# Homo sapiens ALKBH8 tRNA (carboxymethyluridine(34)-5-O)-methyltransferase ALKBH8

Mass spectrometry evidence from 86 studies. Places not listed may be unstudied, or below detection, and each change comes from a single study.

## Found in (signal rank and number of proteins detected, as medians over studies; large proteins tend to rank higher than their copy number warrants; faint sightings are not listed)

• HEK293 Flp-In cells  no. 2400 of 8400 (1 study)
• SW1463 cells  no. 2800 of 8600 (1 study)
• NCI-H929 cells  no. 2800 of 8500 (1 study)
• AML cells  no. 2600 of 6600 (1 study)
• UM-UC-3 cells  no. 2400 of 5200 (1 study)
• HaCaT cells (Homo sapiens with Human alphaherpesvirus 1)  no. 3200 of 6600 (1 study)
• JJN-3 cells  no. 3700 of 8400 (1 study)
• A375 cells  no. 3700 of 8100 (3 studies, 3700 to 5700)
• OCI-Ly1 cells  no. 3800 of 7900 (1 study)
• HCT116 cells  no. 4400 of 9900 (2 studies, 3700 to 5200)
• MIA PaCa-2 cells  no. 4100 of 8600 (1 study)
• PANC-1 cells  no. 4000 of 7800 (3 studies, 3800 to 4800)
• KG-1a cells  no. 3600 of 6000 (1 study)
• KBM-7 cells  no. 4100 of 7500 (1 study)
• HaCaT cells  no. 4200 of 7500 (2 studies, 3200 to 5100)
• OVCAR-8 cells  no. 3800 of 6300 (2 studies, 3600 to 4100)
• SH-SY5Y cells  no. 4800 of 9400 (3 studies, 1800 to 5600)
• HEK293T cells  no. 4500 of 8100 (7 studies, 3900 to 6400)
• Hs 578T cells  no. 3700 of 5500 (1 study)
• SK-MEL-28 cells  no. 5300 of 11000 (1 study)
• LS180 cells  no. 5300 of 11000 (1 study)
• HEK293 cells  no. 4600 of 8200 (9 studies, middle half 4100 to 6200)
• DU145 cells  no. 4000 of 6000 (1 study)
• induced pluripotent stem cells  no. 4600 of 8000 (3 studies, 3600 to 5200)
• MM.1S cells  no. 4700 of 8300 (1 study)
• MDA-MB-468 cells  no. 5400 of 11000 (1 study)
• SK-N-BE(2) cells  no. 4600 of 7600 (1 study)
• RKO cells  no. 4300 of 6500 (2 studies, 3700 to 4900)
• HMy2.C1R cells  no. 4700 of 7700 (1 study)
• K029A cells  no. 4200 of 6300 (1 study)
• HMC3 cells  no. 4800 of 8200 (1 study)
• renal proximal tubular epithelial cells (Homo sapiens with BK polyomavirus)  no. 4600 of 7500 (1 study)
• WM239A cells  no. 4600 of 7200 (1 study)
• K562 cells  no. 4700 of 7500 (4 studies, 2900 to 5500)
• NALM-6 cells  no. 5000 of 8100 (1 study)
• CD34+ hematopoietic stem/progenitor cells  no. 4600 of 7000 (1 study)
• renal proximal tubular epithelial cells  no. 4800 of 7500 (1 study)
• NCI-H1975 cells  no. 5000 of 7900 (1 study)
• 1321N1 cells  no. 5800 of 11000 (1 study)
• fibroblasts  no. 4800 of 7300 (1 study)
• MDA-MB-231 cells  no. 5000 of 7900 (4 studies, 3400 to 6400)
• fibroblasts (Homo sapiens with Murine respirovirus)  no. 4900 of 7300 (1 study)
• urothelial cells (Homo sapiens with BK polyomavirus)  no. 5000 of 7500 (1 study)
• urothelial cells  no. 5000 of 7500 (1 study)
• embryoid bodies  no. 4900 of 7200 (1 study)
• U2OS cells  no. 5500 of 8700 (1 study)
• lymphoma cell lines  no. 5600 of 9100 (1 study)
• HT-1080 cells  no. 5500 of 8500 (2 studies, 5400 to 5600)
• Jurkat cells  no. 5300 of 7700 (1 study)
• MEL202 R625G-DEG cells  no. 5300 of 7900 (1 study)
• Huh7 cells  no. 6500 of 11000 (1 study)
• iPSC-derived macrophages  no. 5900 of 9100 (1 study)
• D283 Med cells  no. 6200 of 9600 (1 study)
• kidney tubular epithelial cells  no. 6100 of 9200 (1 study)
• PC-3 cells  no. 6100 of 9000 (1 study)
• T-REx-293 cells  no. 6200 of 8900 (1 study)

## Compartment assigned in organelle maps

• cytosol  U2OS cells, HEK293 cells

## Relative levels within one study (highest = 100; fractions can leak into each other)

• HLE cells 100, HLF cells 78, PLC/PRF/5 cells 56, HuH-1 cells 23, down to SNU-182 cells 2
• HLE cells 100, HLF cells 77, PLC/PRF/5 cells 57, PH5CH-LTm cells 42, down to SNU-182 cells 2

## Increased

• SARS-CoV-2 infection (24 h) vs mock [human Calu-3 cells]: 1.3-fold (n=3)
• differentiation for 10 days vs undifferentiated, wild type [human SH-SY5Y neuroblastoma cells]: 1.6-fold (n=3)
• MPP8 knockout vs non-targeting control [human SK-N-BE2 neuroblastoma cells expressing Cas9]: quantified only in MPP8 knockout (n=3)

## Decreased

• EBV infection (4 days) vs uninfected [primary B cells isolated from human peripheral blood and cultured]: 1.4-fold (n=3)
• EBV infection (7 days) vs uninfected [primary B cells isolated from human peripheral blood and cultured]: 1.4-fold (n=3)
• EBV infection (14 days) vs uninfected [primary B cells isolated from human peripheral blood and cultured]: 1.4-fold (n=3)
• chronic heat stress 39 °C for 4 days vs 37 °C, wild type [human HEK293T cells]: 2.1-fold (n=3)
• chronic heat stress 39 °C for 4 days vs 37 °C, Hsp90α knockout [human HEK293T cells]: 2.7-fold (n=3)
• chronic heat stress 39 °C for 4 days vs 37 °C, Hsp90β knockout [human HEK293T cells]: 1.7-fold (n=3)
• day 4 vs day 0 of neuronal differentiation [H9 human embryonic stem cells differentiating into induced neurons by NGN2 induction]: 1.6-fold (n=2)
• day 6 vs day 0 of neuronal differentiation [H9 human embryonic stem cells differentiating into induced neurons by NGN2 induction]: 1.7-fold (n=2)
• day 8 vs day 0 of neuronal differentiation [H9 human embryonic stem cells differentiating into induced neurons by NGN2 induction]: 1.6-fold (n=2)
• day 10 vs day 0 of neuronal differentiation [H9 human embryonic stem cells differentiating into induced neurons by NGN2 induction]: 1.8-fold (n=2)
• day 12 vs day 0 of neuronal differentiation [H9 human embryonic stem cells differentiating into induced neurons by NGN2 induction]: 2-fold (n=2)
• day 7 of neuronal induction vs undifferentiated iPSCs [human iPSC-derived cells carrying doxycycline-inducible NGN2, cultured feeder-free]: 2-fold (n=3)
• day 17 of differentiation vs day 0 [human induced pluripotent stem cells differentiated into keratinocytes in culture]: 1.9-fold (n=5)
• day 3 of neuronal differentiation vs undifferentiated iPSCs [human KOLF2.1J iPSCs differentiated into neurons in culture]: 1.7-fold (n=5)
• day 7 of neuronal differentiation vs undifferentiated iPSCs [human KOLF2.1J iPSCs differentiated into neurons in culture]: 5.3-fold (n=5)
• day 10 of neuronal differentiation vs undifferentiated iPSCs [human KOLF2.1J iPSCs differentiated into neurons in culture]: 3.4-fold (n=5)
• day 14 of neuronal differentiation vs undifferentiated iPSCs [human KOLF2.1J iPSCs differentiated into neurons in culture]: 3.1-fold (n=5)
• day 21 of neuronal differentiation vs undifferentiated iPSCs [human KOLF2.1J iPSCs differentiated into neurons in culture]: 2.3-fold (n=5)
• palbociclib (7 days) vs DMSO, in serum-containing medium [human MDA-MB-231 breast cancer cells]: 1.5-fold (n=2)
• palbociclib (7 days) vs DMSO, serum-free medium for the last 24 h [human MDA-MB-231 breast cancer cells]: 1.3-fold (n=3)
• 5 uM brequinar (24 h) vs DMSO [human PaTu-8902 pancreatic cancer cells]: 1.3-fold (n=3)
• 500 nM brequinar (7 days) vs DMSO [human PaTu-8902 pancreatic cancer cells]: 1.4-fold (n=3)
• 5 uM brequinar (7 days) vs DMSO [human PaTu-8902 pancreatic cancer cells]: 1.4-fold (n=3)
• 5 uM brequinar (24 h) vs DMSO [human PaTu-8988T pancreatic cancer cells]: 1.3-fold (n=3)
• day 3 vs day 0 of neuronal induction, 2D culture [human ReNcell neural stem cells differentiated into neurons]: 1.3-fold (n=2)
• day 8 vs day 0 of neuronal induction, 2D culture [human ReNcell neural stem cells differentiated into neurons]: 1.5-fold (n=2)

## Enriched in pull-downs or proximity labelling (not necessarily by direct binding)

• K57A-Rlig1 pull-down vs bead control, menadione-treated cells [pull-downs with recombinant K57A-Rlig1 from lysates of human HEK293 Rlig1-knockout cells vs pull-downs with beads alone from lysates of human HEK293 Rlig1-knockout cells]: quantified only in K57A-Rlig1 (n=3)
• lysosomal APEX2 (LAMP1) vs cytosolic APEX2 (NES) [streptavidin pull-downs of APEX2-biotinylated proteins from human HEK293T cells]: 3.3-fold (n=3)
• probe 5b (2 µM, 1 h) vs DMSO [probe-labelled proteins enriched by NeutrAvidin pull-down from human Jurkat cells]: 12-fold (n=3)

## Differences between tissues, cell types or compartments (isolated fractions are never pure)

• nucleus vs cytosol, resting cells [Homo sapiens CD4+ T cells]: 2-fold lower (n=3)
• membrane/organelle fraction vs cytosol, resting cells [Homo sapiens CD4+ T cells]: 1.7-fold lower (n=3)
• HLE cells vs PH5CH hepatocytes [Homo sapiens]: 4.3-fold higher (n=3)

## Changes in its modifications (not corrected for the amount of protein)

• S550 phosphorylation (Q96BT7): 10% serum (10 min) vs untreated [human cardiac myocytes (HCM) in culture]: 4.3-fold lower (n=4)